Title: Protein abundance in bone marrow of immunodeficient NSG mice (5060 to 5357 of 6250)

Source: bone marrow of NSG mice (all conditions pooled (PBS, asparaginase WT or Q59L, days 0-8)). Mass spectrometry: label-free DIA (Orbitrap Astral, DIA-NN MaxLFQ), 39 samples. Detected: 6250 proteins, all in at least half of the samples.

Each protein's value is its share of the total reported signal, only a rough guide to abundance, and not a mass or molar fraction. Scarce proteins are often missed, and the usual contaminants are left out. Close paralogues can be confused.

Fanconi anemia group I protein homolog (Fanci) [Q8K368]: 16 ppm; TAF15 RNA polymerase II, TATA box binding protein (TBP)-associated factor (Taf15) [Q8BQ46]: 16 ppm, seen in 35 of 39; Cyclin-dependent kinase 12 (Cdk12) [Q14AX6]: 16 ppm, seen in 35 of 39; SH2B adapter protein 1 (Sh2b1) [Q91ZM2]: 16 ppm, seen in 33 of 39; WASH complex subunit 1 (Washc1) [Q8VDD8]: 16 ppm, seen in 35 of 39; Uncharacterized protein KIAA0930 homolog (Q3UE31): 16 ppm, seen in 24 of 39; Protein HIRA (Hira) [Q61666]: 16 ppm; Mesoderm induction early response protein 1 (Mier1) [Q5UAK0]: 16 ppm, seen in 37 of 39; Zinc finger CCCH type containing 7B (Zc3h7b) [F8VPP8]: 16 ppm, seen in 25 of 39; Serine/threonine-protein kinase 38-like (Stk38l) [Q7TSE6]: 16 ppm, seen in 27 of 39.
Peroxidasin homolog (Pxdn) [Q3UQ28]: 16 ppm, seen in 38 of 39; Constitutive coactivator of PPAR-gamma-like protein 2 (Fam120c) [Q8C3F2]: 16 ppm; Equilibrative nucleoside transporter 3 (Slc29a3) [Q99P65]: 16 ppm, seen in 37 of 39; RIKEN cDNA 9930111J21 gene 1 (9930111J21Rik1) [Q5SVP0]: 16 ppm, seen in 38 of 39; WD repeat-containing protein 41 (Wdr41) [Q3UDP0]: 16 ppm, seen in 37 of 39; Chromatin assembly factor 1 subunit A (Chaf1a) [Q9QWF0]: 16 ppm, seen in 36 of 39; RNA-binding protein 4 (Rbm4) [Q8C7Q4]: 16 ppm, seen in 33 of 39; Methyltransferase like 27 (Mettl27) [Q8BGM4]: 16 ppm, seen in 25 of 39; Small ribosomal subunit protein mS33 (Mrps33) [Q9D2R8]: 16 ppm; Ubiquitin-like protein 7 (Ubl7) [Q91W67]: 16 ppm, seen in 32 of 39.
Rab11 family-interacting protein 1 (Rab11fip1) [Q9D620]: 16 ppm; Interferon regulatory factor 8 (Irf8) [P23611]: 16 ppm, seen in 36 of 39; Fanconi anemia group D2 protein homolog (Fancd2) [Q80V62]: 16 ppm, seen in 36 of 39; DNA-directed RNA polymerase III subunit RPC3 (Polr3c) [Q9D483]: 16 ppm, seen in 37 of 39; Ral guanine nucleotide dissociation stimulator-like 1 (Rgl1) [Q60695]: 16 ppm, seen in 24 of 39; N-acetylmuramoyl-L-alanine amidase (Pglyrp2) [Q8VCS0]: 16 ppm, seen in 30 of 39; Centrosomal protein of 85 kDa (Cep85) [Q8BMK0]: 16 ppm, seen in 28 of 39; Mediator of RNA polymerase II transcription subunit 18 (Med18) [Q9CZ82]: 16 ppm, seen in 35 of 39; Ubiquitin carboxyl-terminal hydrolase MINDY-2 (Mindy2) [Q6PDI6]: 16 ppm; Kinetochore protein Spc25 (Spc25) [Q3UA16]: 16 ppm, seen in 33 of 39.
TAF6-like RNA polymerase II p300/CBP-associated factor-associated factor 65 kDa subunit 6L (Taf6l) [Q8R2K4]: 16 ppm, seen in 36 of 39; Rieske domain-containing protein (Rfesd) [Q8K2P6]: 16 ppm, seen in 37 of 39; Cleavage stimulation factor subunit 2 tau variant (Cstf2t) [Q8C7E9]: 16 ppm, seen in 27 of 39; Kelch domain-containing protein 4 (Klhdc4) [Q921I2]: 16 ppm, seen in 35 of 39; Coagulation factor IX (F9) [P16294]: 16 ppm, seen in 38 of 39; T-cell acute lymphocytic leukemia protein 1 homolog (Tal1) [P22091]: 16 ppm, seen in 38 of 39; Large ribosomal subunit protein bL32m (Mrpl32) [Q9DCI9]: 16 ppm, seen in 24 of 39; Ubiquitin-conjugating enzyme E2 S (Ube2s) [Q921J4]: 16 ppm; Probable RNA-binding protein EIF1AD (Eif1ad) [Q3THJ3]: 16 ppm, seen in 35 of 39; Aldo-keto reductase family 1, member C19 (Akr1c19) [G3X9Y6]: 15 ppm, seen in 32 of 39.
Dystrobrevin alpha (Dtna) [Q9D2N4]: 15 ppm, seen in 28 of 39; Thioredoxin reductase-like selenoprotein T (Selenot) [P62342]: 15 ppm, seen in 35 of 39; Probable C-mannosyltransferase DPY19L4 (Dpy19l4) [A2AJQ3]: 15 ppm, seen in 27 of 39; Serine/threonine-protein kinase LMTK2 (Lmtk2) [Q3TYD6]: 15 ppm, seen in 34 of 39; Autophagy-related protein 16-1 (Atg16l1) [Q8C0J2]: 15 ppm, seen in 37 of 39; Prolyl endopeptidase-like (Prepl) [Q8C167]: 15 ppm, seen in 38 of 39; RUN and FYVE domain-containing protein 2 (Rufy2) [Q8R4C2]: 15 ppm, seen in 26 of 39; Bifunctional 3'-5' exonuclease/ATP-dependent helicase WRN (Wrn) [O09053]: 15 ppm; Dipeptidyl peptidase 4 (Dpp4) [P28843]: 15 ppm, seen in 33 of 39; Transmembrane protein 120B (Tmem120b) [Q3TA38]: 15 ppm, seen in 20 of 39.
Activating signal cointegrator 1 (Trip4) [Q9QXN3]: 15 ppm, seen in 28 of 39; Metallo-beta-lactamase domain-containing protein 1 (Mblac1) [Q8BWY4]: 15 ppm, seen in 36 of 39; TRAF-interacting protein with FHA domain-containing protein B (Tifab) [Q8JZM6]: 15 ppm, seen in 36 of 39; Transmembrane channel-like protein 8 (Tmc8) [Q7TN58]: 15 ppm, seen in 31 of 39; PDZ and LIM domain protein 2 (Pdlim2) [Q8R1G6]: 15 ppm, seen in 25 of 39; Zinc finger CCCH domain-containing protein 14 (Zc3h14) [Q8BJ05]: 15 ppm, seen in 37 of 39; Dual specificity mitogen-activated protein kinase kinase 7 (Map2k7) [Q8CE90]: 15 ppm, seen in 37 of 39; E3 ubiquitin-protein ligase makorin-2 (Mkrn2) [Q9ERV1]: 15 ppm, seen in 23 of 39; Lysosomal-trafficking regulator (Lyst) [P97412]: 15 ppm; Mitochondrial fission factor (Mff) [Q6PCP5]: 15 ppm, seen in 35 of 39.
Son of sevenless homolog 2 (Sos2) [Q02384]: 15 ppm, seen in 37 of 39; Three-prime repair exonuclease 1 (Trex1) [Q91XB0]: 15 ppm, seen in 38 of 39; Protein odr-4 homolog (Odr4) [Q4PJX1]: 15 ppm, seen in 31 of 39; Neudesin (Nenf) [Q9CQ45]: 15 ppm, seen in 27 of 39; SKA complex subunit 3 (Ska3) [Q8C263]: 15 ppm, seen in 23 of 39; Cadherin-11 (Cdh11) [P55288]: 15 ppm, seen in 28 of 39; Ankyrin repeat and MYND domain-containing protein 2 (Ankmy2) [Q3TPE9]: 15 ppm, seen in 38 of 39; TOX high mobility group box family member 4 (Tox4) [Q8BU11]: 15 ppm, seen in 34 of 39; Axin interactor, dorsalization-associated protein (Aida) [Q8C4Q6]: 15 ppm, seen in 38 of 39; tRNA (guanine(10)-N(2))-methyltransferase TRMT11 (Trmt11) [Q9CWH5]: 15 ppm, seen in 35 of 39.
General transcription and DNA repair factor IIH helicase/translocase subunit XPB (Ercc3) [P49135]: 15 ppm, seen in 38 of 39; TSC22 domain family protein 3 (Tsc22d3) [Q9Z2S7]: 15 ppm, seen in 23 of 39; Hereditary hemochromatosis protein homolog (Hfe) [P70387]: 15 ppm, seen in 36 of 39; Structural maintenance of chromosomes protein 6 (Smc6) [Q924W5]: 15 ppm; Coiled-coil domain-containing protein 90B, mitochondrial (Ccdc90b) [Q8C3X2]: 15 ppm, seen in 30 of 39; E3 ISG15--protein ligase Herc6 (Herc6) [F2Z461]: 15 ppm, seen in 31 of 39; Copper-transporting ATPase 1 (Atp7a) [Q64430]: 15 ppm, seen in 37 of 39; Large ribosomal subunit protein uL30-like 1 (Rpl7l1) [Q9D8M4]: 15 ppm, seen in 37 of 39; Threonylcarbamoyladenosine tRNA methylthiotransferase (Cdkal1) [Q91WE6]: 15 ppm, seen in 30 of 39; Serine/threonine-protein kinase RIO1 (Riok1) [Q922Q2]: 15 ppm, seen in 27 of 39.
L-fucose kinase (Fcsk) [Q7TMC8]: 15 ppm; E3 ubiquitin-protein ligase TRAF7 (Traf7) [Q922B6]: 15 ppm, seen in 29 of 39; Sperm-associated antigen 5 (Spag5) [Q7TME2]: 15 ppm, seen in 31 of 39; Protein disulfide-isomerase A2 (Pdia2) [D3Z6P0]: 15 ppm, seen in 32 of 39; Dyslexia-associated protein KIAA0319-like protein (Kiaa0319l) [Q8K135]: 15 ppm, seen in 32 of 39; Kelch repeat and BTB domain-containing protein 11 (Kbtbd11) [Q8BNW9]: 15 ppm, seen in 32 of 39; Protein LTV1 homolog (Ltv1) [Q6NSQ7]: 15 ppm, seen in 33 of 39; tRNA (cytosine(38)-C(5))-methyltransferase (Trdmt1) [O55055]: 15 ppm, seen in 38 of 39; DnaJ homolog subfamily C member 5 (Dnajc5) [P60904]: 15 ppm, seen in 31 of 39; BCL-6 corepressor (Bcor) [Q8CGN4]: 15 ppm, seen in 20 of 39.
SR-related and CTD-associated factor 8 (Scaf8) [Q6DID3]: 15 ppm, seen in 38 of 39; Homer protein homolog 3 (Homer3) [Q99JP6]: 15 ppm, seen in 32 of 39; Transcription initiation factor TFIID subunit 2 (Taf2) [Q8C176]: 15 ppm, seen in 32 of 39; Tapasin-related protein (Tapbpl) [Q8VD31]: 15 ppm, seen in 27 of 39; Testis-expressed protein 2 (Tex2) [Q6ZPJ0]: 15 ppm, seen in 33 of 39; Small ribosomal subunit protein uS17m (Mrps17) [Q9CQE3]: 15 ppm, seen in 23 of 39; tRNA-splicing endonuclease subunit Sen34 (Tsen34) [Q8BMZ5]: 15 ppm, seen in 22 of 39; Mitochondrial coenzyme A diphosphatase NUDT8 (Nudt8) [Q9CR24]: 15 ppm, seen in 31 of 39; Nuclear factor 1 A-type (Nfia) [Q02780]: 15 ppm, seen in 30 of 39; Sorting nexin-20 (Snx20) [Q9D2Y5]: 15 ppm, seen in 35 of 39.
Eukaryotic translation initiation factor 4E type 2 (Eif4e2) [Q8BMB3]: 15 ppm; Nuclear receptor-binding factor 2 (Nrbf2) [Q8VCQ3]: 15 ppm, seen in 30 of 39; Mitochondrial coenzyme A transporter SLC25A42 (Slc25a42) [Q8R0Y8]: 15 ppm, seen in 22 of 39; Cyclin-dependent kinase 17 (Cdk17) [Q8K0D0]: 15 ppm; Lipoyl synthase, mitochondrial (Lias) [Q99M04]: 15 ppm, seen in 26 of 39; STING ER exit protein (Steep1) [Q8VDP2]: 15 ppm, seen in 38 of 39; Coiled-coil domain-containing protein 50 (Ccdc50) [Q810U5]: 15 ppm, seen in 34 of 39; BAR/IMD domain-containing adapter protein 2 (Baiap2) [Q8BKX1]: 15 ppm, seen in 27 of 39; Transferrin receptor protein 2 (Tfr2) [Q9JKX3]: 15 ppm, seen in 30 of 39; Arf-GAP with SH3 domain, ANK repeat and PH domain-containing protein 2 (Asap2) [Q7SIG6]: 15 ppm, seen in 33 of 39.
Hamartin (Tsc1) [Q9EP53]: 15 ppm, seen in 37 of 39; ATP-binding cassette sub-family C member 3 (Abcc3) [B2RX12]: 15 ppm, seen in 29 of 39; V-type proton ATPase subunit d 2 (Atp6v0d2) [Q80SY3]: 15 ppm, seen in 36 of 39; Leucine-rich repeat-containing protein 1 (Lrrc1) [Q80VQ1]: 15 ppm, seen in 25 of 39; DNA-directed RNA polymerase III subunit RPC2 (Polr3b) [P59470]: 15 ppm, seen in 38 of 39; Vesicle transport protein GOT1B (Golt1b) [Q9CR60]: 15 ppm, seen in 38 of 39; PHD finger protein 10 (Phf10) [Q9D8M7]: 15 ppm, seen in 36 of 39; Ribosomal RNA-processing protein 8 (Rrp8) [Q9DB85]: 15 ppm, seen in 33 of 39; Protein FAN (Nsmaf) [O35242]: 15 ppm, seen in 32 of 39; Ubiquitin carboxyl-terminal hydrolase 28 (Usp28) [Q5I043]: 15 ppm, seen in 23 of 39.
Spermatogenesis-defective protein 39 homolog (Vipas39) [Q8BGQ1]: 15 ppm; Ubiquitin thioesterase otulin (Otulin) [Q3UCV8]: 15 ppm, seen in 35 of 39; H-2 class II histocompatibility antigen gamma chain (Cd74) [P04441]: 15 ppm, seen in 30 of 39; T-lymphocyte surface antigen Ly-9 (Ly9) [Q01965]: 15 ppm; Collagen alpha-1(XV) chain (Col15a1) [O35206]: 15 ppm, seen in 22 of 39; Serine/threonine-protein phosphatase 2A 56 kDa regulatory subunit epsilon isoform (Ppp2r5e) [Q61151]: 15 ppm; Protein SDA1 homolog (Sdad1) [Q80UZ2]: 15 ppm; Arf-GAP with GTPase, ANK repeat and PH domain-containing protein 3 (Agap3) [Q8VHH5]: 15 ppm, seen in 37 of 39; TBC1 domain family member 4 (Tbc1d4) [Q8BYJ6]: 15 ppm, seen in 35 of 39; U3 small nucleolar RNA-associated protein 18 homolog (Utp18) [Q5SSI6]: 15 ppm, seen in 37 of 39.
Sorting nexin-7 (Snx7) [Q9CY18]: 15 ppm, seen in 25 of 39; AN1-type zinc finger protein 2B (Zfand2b) [Q91X58]: 15 ppm; Receptor-type tyrosine-protein phosphatase delta (Ptprd) [Q64487]: 15 ppm, seen in 34 of 39; Type II inositol 3,4-bisphosphate 4-phosphatase (Inpp4b) [Q6P1Y8]: 15 ppm, seen in 33 of 39; Immunoglobulin superfamily member 3 (Igsf3) [Q6ZQA6]: 15 ppm, seen in 32 of 39; PRA1 family protein 2 (Praf2) [Q9JIG8]: 15 ppm, seen in 31 of 39; Uncharacterized protein KIAA0513 (Kiaa0513) [Q8R0A7]: 15 ppm, seen in 38 of 39; Double-stranded RNA-specific editase 1 (Adarb1) [Q91ZS8]: 15 ppm, seen in 35 of 39; Ring finger protein 113A2 (Rnf113a2) [Q14B01]: 15 ppm, seen in 36 of 39; WD repeat-containing protein 89 (Wdr89) [Q9D0R9]: 15 ppm, seen in 35 of 39.
Dol-P-Man:Man(5)GlcNAc(2)-PP-Dol alpha-1,3-mannosyltransferase (Alg3) [Q8K2A8]: 15 ppm, seen in 37 of 39; Polyamine-transporting ATPase 13A3 (Atp13a3) [Q5XF89]: 15 ppm, seen in 30 of 39; E3 ubiquitin-protein ligase PDZRN3 (Pdzrn3) [Q69ZS0]: 15 ppm, seen in 32 of 39; Ubiquilin-4 (Ubqln4) [Q99NB8]: 15 ppm, seen in 36 of 39; UPF0489 protein C5orf22 homolog (Q8BGC1): 15 ppm, seen in 32 of 39; Centromere protein F (Cenpf) [E9Q3P4]: 15 ppm, seen in 32 of 39; KAT8 regulatory NSL complex subunit 3 (Kansl3) [A2RSY1]: 15 ppm, seen in 38 of 39; Phenylalanine--tRNA ligase, mitochondrial (Fars2) [Q99M01]: 15 ppm, seen in 27 of 39; Collagen alpha-1(XIV) chain (Col14a1) [Q80X19]: 15 ppm, seen in 29 of 39; Ubiquitin domain-containing protein 1 (Ubtd1) [Q91WB7]: 15 ppm, seen in 32 of 39.
Pre-mRNA-splicing factor SYF2 (Syf2) [Q9D198]: 15 ppm, seen in 30 of 39; Transmembrane protein 209 (Tmem209) [Q8BRG8]: 15 ppm, seen in 33 of 39; HSPB1-associated protein 1 (Hspbap1) [Q8BK58]: 15 ppm, seen in 32 of 39; Ankyrin repeat and SOCS box protein 2 (Asb2) [Q8K0L0]: 15 ppm, seen in 23 of 39; Immunoglobulin superfamily member 6 (Igsf6) [P0C6B7]: 14 ppm, seen in 37 of 39; Telomerase protein component 1 (Tep1) [P97499]: 14 ppm, seen in 33 of 39; Aftiphilin (Aftph) [Q80WT5]: 14 ppm, seen in 34 of 39; Protein unc-93 homolog B1 (Unc93b1) [Q8VCW4]: 14 ppm, seen in 35 of 39; Solute carrier family 12 member 7 (Slc12a7) [Q9WVL3]: 14 ppm, seen in 24 of 39; DDB1- and CUL4-associated factor 11 (Dcaf11) [Q91VU6]: 14 ppm, seen in 26 of 39.
Small ribosomal subunit protein uS10m (Mrps10) [Q80ZK0]: 14 ppm, seen in 29 of 39; F-box/LRR-repeat protein 20 (Fbxl20) [Q9CZV8]: 14 ppm, seen in 34 of 39; Annexin A8 (Anxa8) [O35640]: 14 ppm, seen in 29 of 39; Surfeit locus protein 1 (Surf1) [P09925]: 14 ppm; Vitamin K-dependent protein C (Proc) [P33587]: 14 ppm, seen in 32 of 39; Pre-mRNA cleavage complex 2 protein Pcf11 (Pcf11) [G3X9Z4]: 14 ppm, seen in 34 of 39; Alanine--tRNA ligase, mitochondrial (Aars2) [Q14CH7]: 14 ppm, seen in 38 of 39; Vascular endothelial growth factor receptor 3 (Flt4) [P35917]: 14 ppm; Integrin alpha-X (Itgax) [Q9QXH4]: 14 ppm, seen in 29 of 39; Cas scaffolding protein family member 4 (Cass4) [Q08EC4]: 14 ppm, seen in 24 of 39.
Granule associated Rac and RHOG effector 1 (Garre1) [Q8C5X1]: 14 ppm, seen in 27 of 39; NHS-like protein 2 (Nhsl2) [B1AXH1]: 14 ppm, seen in 38 of 39; Zinc finger E-box-binding homeobox 2 (Zeb2) [Q9R0G7]: 14 ppm, seen in 34 of 39; MBT domain-containing protein 1 (Mbtd1) [Q6P5G3]: 14 ppm, seen in 38 of 39; Protein phosphatase inhibitor 2 (Ppp1r2) [Q9DCL8]: 14 ppm, seen in 34 of 39; Intron Large complex component GCFC2 (Gcfc2) [Q8BKT3]: 14 ppm, seen in 33 of 39; Histone acetyltransferase KAT7 (Kat7) [Q5SVQ0]: 14 ppm; Coiled-coil domain-containing protein 12 (Ccdc12) [Q8R344]: 14 ppm, seen in 26 of 39; Glycosaminoglycan xylosylkinase (Fam20b) [Q8VCS3]: 14 ppm, seen in 25 of 39; Nonsense-mediated mRNA decay factor SMG7 (Smg7) [Q5RJH6]: 14 ppm, seen in 35 of 39.
Kinesin-like protein KIF1A (Kif1a) [P33173]: 14 ppm, seen in 32 of 39; Probable ATP-dependent RNA helicase DHX35 (Dhx35) [A2ACQ1]: 14 ppm, seen in 33 of 39; Kinesin-like protein KIF23 (Kif23) [E9Q5G3]: 14 ppm; Peroxisomal membrane protein PMP34 (Slc25a17) [O70579]: 14 ppm, seen in 37 of 39; Prostacyclin receptor (Ptgir) [P43252]: 14 ppm, seen in 35 of 39; Protein Wiz (Wiz) [O88286]: 14 ppm, seen in 36 of 39; DNA-directed RNA polymerase I subunit RPA2 (Polr1b) [P70700]: 14 ppm, seen in 38 of 39; Paired immunoglobulin-like receptor B (Pirb) [P97484]: 14 ppm, seen in 36 of 39; CTD small phosphatase-like protein 2 (Ctdspl2) [Q8BG15]: 14 ppm, seen in 37 of 39; Septin-10 (Septin10) [Q8C650]: 14 ppm, seen in 32 of 39.
Peptidase inhibitor 16 (Pi16) [Q9ET66]: 14 ppm, seen in 33 of 39; Zinc finger protein 217 (Zfp217) [Q3U0X6]: 14 ppm, seen in 37 of 39; Sorting nexin-11 (Snx11) [Q91WL6]: 14 ppm, seen in 27 of 39; UBX domain-containing protein 4 (Ubxn4) [Q8VCH8]: 14 ppm, seen in 36 of 39; Solute carrier family 37 (Glucose-6-phosphate transporter), member 4 (Slc37a4) [Q9D1F9]: 14 ppm, seen in 25 of 39; CDK-activating kinase assembly factor MAT1 (Mnat1) [P51949]: 14 ppm, seen in 30 of 39; Transcription initiation factor TFIID subunit 6 (Taf6) [Q62311]: 14 ppm; Insulin receptor (Insr) [P15208]: 14 ppm, seen in 33 of 39; Dehydrogenase/reductase SDR family member 13 (Dhrs13) [Q5SS80]: 14 ppm, seen in 38 of 39; Polyamine-modulated factor 1 (Pmf1) [Q9CPV5]: 14 ppm, seen in 38 of 39.
Fat storage-inducing transmembrane protein 1 (Fitm1) [Q91V79]: 14 ppm, seen in 23 of 39; Tetratricopeptide repeat protein 33 (Ttc33) [Q9D6K7]: 14 ppm; Tripartite motif-containing protein 14 (Trim14) [Q8BVW3]: 14 ppm, seen in 38 of 39; Bromodomain-containing protein 8 (Brd8) [Q8R3B7]: 14 ppm, seen in 36 of 39; ATP-binding cassette subfamily G member 4 (Abcg4) [Q91WA9]: 14 ppm, seen in 31 of 39; Ubiquitin-like protein 3 (Ubl3) [Q9Z2M6]: 14 ppm, seen in 36 of 39; Splicing factor, suppressor of white-apricot homolog (Sfswap) [Q3USH5]: 14 ppm, seen in 34 of 39; Speckle targeted PIP5K1A-regulated poly(A) polymerase (Tut1) [Q8R3F9]: 14 ppm, seen in 28 of 39; Phosphatidylserine synthase 1 (Ptdss1) [Q99LH2]: 14 ppm, seen in 35 of 39; Chromodomain-helicase-DNA-binding protein 1 (Chd1) [P40201]: 14 ppm, seen in 28 of 39.
Scavenger receptor class B member 1 (Scarb1) [Q61009]: 14 ppm, seen in 24 of 39; NK-tumor recognition protein (Nktr) [P30415]: 14 ppm, seen in 29 of 39; Serine incorporator 1 (Serinc1) [Q9QZI8]: 14 ppm, seen in 32 of 39; Nicotinamide/nicotinic acid mononucleotide adenylyltransferase 1 (Nmnat1) [Q9EPA7]: 14 ppm, seen in 29 of 39; RAS protein activator like-3 (Rasal3) [Q8C2K5]: 14 ppm; DBIRD complex subunit ZNF326 (Znf326) [O88291]: 14 ppm, seen in 35 of 39; GTP-binding protein 2 (Gtpbp2) [Q3UJK4]: 14 ppm, seen in 36 of 39; Translation initiation factor eIF2 assembly protein (Cdc123) [Q8CII2]: 14 ppm, seen in 35 of 39; Ras-related protein Rab-1B (Rab1b) [Q9D1G1]: 14 ppm; Large ribosomal subunit protein uL30m (Mrpl30) [Q9D7N6]: 14 ppm, seen in 35 of 39.
NAD-dependent protein deacylase sirtuin-5, mitochondrial (Sirt5) [Q8K2C6]: 14 ppm, seen in 31 of 39; KIF-binding protein (Kifbp) [Q6ZPU9]: 14 ppm, seen in 34 of 39; MTOR-associated protein MEAK7 (Meak7) [Q8K0P3]: 14 ppm, seen in 28 of 39; G-protein coupled receptor-associated protein LMBRD2 (Lmbrd2) [Q8C561]: 14 ppm, seen in 23 of 39; Rap guanine nucleotide exchange factor (GEF) 6 (Rapgef6) [Q5NCJ0]: 14 ppm; CCR4-NOT transcription complex subunit 11 (Cnot11) [Q9CWN7]: 14 ppm, seen in 38 of 39; Protein WWC2 (Wwc2) [Q6NXJ0]: 14 ppm, seen in 33 of 39; Kelch repeat and BTB domain-containing protein 2 (Kbtbd2) [G3X9X1]: 14 ppm, seen in 37 of 39; Transient receptor potential cation channel subfamily M member 7 (Trpm7) [Q923J1]: 14 ppm, seen in 36 of 39; Volume-regulated anion channel subunit LRRC8D (Lrrc8d) [Q8BGR2]: 14 ppm, seen in 37 of 39.
Glutathione S-transferase Mu 7 (Gstm7) [Q80W21]: 14 ppm, seen in 23 of 39; Signal-induced proliferation-associated 1-like protein 1 (Sipa1l1) [Q8C0T5]: 14 ppm, seen in 31 of 39; Rab11 family-interacting protein 5 (Rab11fip5) [Q8R361]: 14 ppm, seen in 28 of 39; Urokinase-type plasminogen activator (Plau) [P06869]: 14 ppm, seen in 31 of 39; Beta-centractin (Actr1b) [Q8R5C5]: 14 ppm, seen in 35 of 39; Protein phosphatase Slingshot homolog 2 (Ssh2) [Q5SW75]: 14 ppm, seen in 29 of 39; Apolipoprotein C-III (Apoc3) [P33622]: 14 ppm, seen in 26 of 39; Peroxisomal ATPase PEX1 (Pex1) [Q5BL07]: 14 ppm, seen in 26 of 39; Protein KHNYN (Khnyn) [Q80U38]: 14 ppm; Rho guanine nucleotide exchange factor 40 (Arhgef40) [Q3UPH7]: 14 ppm, seen in 34 of 39.
eIF-2-alpha kinase GCN2 (Eif2ak4) [Q9QZ05]: 14 ppm, seen in 37 of 39; Ficolin-1 (Fcn1) [O70165]: 14 ppm, seen in 35 of 39; Serine/threonine-protein phosphatase CPPED1 (Cpped1) [Q8BFS6]: 14 ppm, seen in 33 of 39; Transcription factor SOX-6 (Sox6) [P40645]: 14 ppm, seen in 34 of 39; Trafficking protein particle complex subunit 14 (Trappc14) [Q3UTZ3]: 14 ppm, seen in 34 of 39; HAUS augmin-like complex subunit 8 (Haus8) [Q99L00]: 14 ppm, seen in 37 of 39; U3 small nucleolar RNA-associated protein 15 homolog (Utp15) [Q8C7V3]: 13 ppm, seen in 35 of 39; Ral GTPase-activating protein subunit alpha-2 (Ralgapa2) [A3KGS3]: 13 ppm, seen in 35 of 39; SH2 domain-containing protein 3C (Sh2d3c) [Q9QZS8]: 13 ppm; Pre-mRNA 3'-end-processing factor FIP1 (Fip1l1) [Q9D824]: 13 ppm, seen in 27 of 39.
Kinesin-like protein KIF13A (Kif13a) [Q9EQW7]: 13 ppm, seen in 38 of 39; Small subunit processome component 20 homolog (Utp20) [Q5XG71]: 13 ppm, seen in 37 of 39; Protein TMED8 (Tmed8) [Q3UHI4]: 13 ppm, seen in 29 of 39; SH3 domain-binding glutamic acid-rich protein (Sh3bgr) [Q9WUZ7]: 13 ppm, seen in 30 of 39; Inositol 1,4,5-trisphosphate-gated calcium channel ITPR2 (Itpr2) [Q9Z329]: 13 ppm; Alpha-1,6-mannosyl-glycoprotein 2-beta-N-acetylglucosaminyltransferase (Mgat2) [Q921V5]: 13 ppm, seen in 33 of 39; AP-3 complex subunit mu-2 (Ap3m2) [Q8R2R9]: 13 ppm, seen in 28 of 39; La ribonucleoprotein 1B (Larp1b) [F6U5V1]: 13 ppm, seen in 27 of 39; RNA-binding protein 28 (Rbm28) [Q8CGC6]: 13 ppm, seen in 38 of 39; Nonsense-mediated mRNA decay factor SMG5 (Smg5) [Q6ZPY2]: 13 ppm, seen in 36 of 39.
Sp140 nuclear body protein (Sp140) [Q6NSQ5]: 13 ppm, seen in 33 of 39; Fucose-1-phosphate guanylyltransferase (Fpgt) [G5E8F4]: 13 ppm, seen in 38 of 39; Transcription termination factor 2 (Ttf2) [Q5NC05]: 13 ppm, seen in 36 of 39; Intraflagellar transport protein 25 homolog (Ift25) [Q9D6H2]: 13 ppm, seen in 26 of 39; Fibronectin type III domain-containing protein 3B (Fndc3b) [Q6NWW9]: 13 ppm, seen in 35 of 39; Z-DNA-binding protein 1 (Zbp1) [Q9QY24]: 13 ppm, seen in 26 of 39; Cytochrome P450 4F3 (Cyp4f3) [Q99N16]: 13 ppm, seen in 34 of 39; Nitric oxide-associated protein 1 (Noa1) [Q9JJG9]: 13 ppm, seen in 32 of 39; Sarcosine dehydrogenase, mitochondrial (Sardh) [Q99LB7]: 13 ppm, seen in 31 of 39; F-box only protein 4 (Fbxo4) [Q8CHQ0]: 13 ppm, seen in 38 of 39.
Nuclear receptor coactivator 7 (Ncoa7) [Q6DFV7]: 13 ppm, seen in 29 of 39; Nuclear factor of activated T-cells, cytoplasmic 1 (Nfatc1) [O88942]: 13 ppm, seen in 26 of 39; Retinoic acid receptor RXR-beta (Rxrb) [P28704]: 13 ppm, seen in 35 of 39; Snf2-related CREBBP activator protein (Srcap) [A0A087WQ44]: 13 ppm, seen in 33 of 39; Activating transcription factor 7-interacting protein 1 (Atf7ip) [Q7TT18]: 13 ppm; Calcium-binding and coiled-coil domain-containing protein 1 (Calcoco1) [Q8CGU1]: 13 ppm, seen in 32 of 39; Solute carrier family 12 member 5 (Slc12a5) [Q91V14]: 13 ppm, seen in 28 of 39; NF-kappa-B-activating protein (Nkap) [Q9D0F4]: 13 ppm, seen in 33 of 39; Dol-P-Glc:Glc(2)Man(9)GlcNAc(2)-PP-Dol alpha-1,2-glucosyltransferase (Alg10b) [Q3UGP8]: 13 ppm, seen in 27 of 39; Butyrophilin-like protein 10 (Btnl10) [Q9JK39]: 13 ppm, seen in 32 of 39.
Traf2 and NCK-interacting protein kinase (Tnik) [P83510]: 13 ppm, seen in 33 of 39; E3 ubiquitin-protein ligase TRIM32 (Trim32) [Q8CH72]: 13 ppm, seen in 35 of 39; Prefoldin subunit 6 (Pfdn6) [Q03958]: 13 ppm, seen in 26 of 39; Inositol 1,4,5-trisphosphate-gated calcium channel ITPR3 (Itpr3) [P70227]: 13 ppm, seen in 37 of 39; HAUS augmin-like complex subunit 4 (Haus4) [Q8BFT2]: 13 ppm; Voltage-dependent L-type calcium channel subunit beta-1 (Cacnb1) [Q8R3Z5]: 13 ppm, seen in 30 of 39; Branched-chain-amino-acid aminotransferase, cytosolic (Bcat1) [P24288]: 13 ppm, seen in 30 of 39; Leukocyte receptor cluster member 8 homolog (Leng8) [Q8CBY3]: 13 ppm, seen in 33 of 39; Myomegalin (Pde4dip) [Q80YT7]: 13 ppm, seen in 23 of 39; Methylated-DNA--protein-cysteine methyltransferase (Mgmt) [P26187]: 13 ppm, seen in 34 of 39.
Dolichyl-diphosphooligosaccharide--protein glycosyltransferase subunit TUSC3 (Tusc3) [Q8BTV1]: 13 ppm, seen in 26 of 39; Probable RNA polymerase II nuclear localization protein SLC7A6OS (Slc7a6os) [Q7TPE5]: 13 ppm, seen in 33 of 39; Cyclin-dependent kinase 7 (Cdk7) [Q03147]: 13 ppm, seen in 34 of 39; Ankyrin repeat and IBR domain-containing protein 1 (Ankib1) [Q6ZPS6]: 13 ppm, seen in 24 of 39; Ribosome biogenesis protein SLX9 homolog (Slx9) [P58468]: 13 ppm, seen in 37 of 39; Opioid growth factor receptor-like protein 1 (Ogfrl1) [Q8VE52]: 13 ppm, seen in 37 of 39; Interferon-related developmental regulator 1 (Ifrd1) [P19182]: 13 ppm, seen in 26 of 39; S1 RNA-binding domain-containing protein 1 (Srbd1) [Q497V5]: 13 ppm, seen in 31 of 39.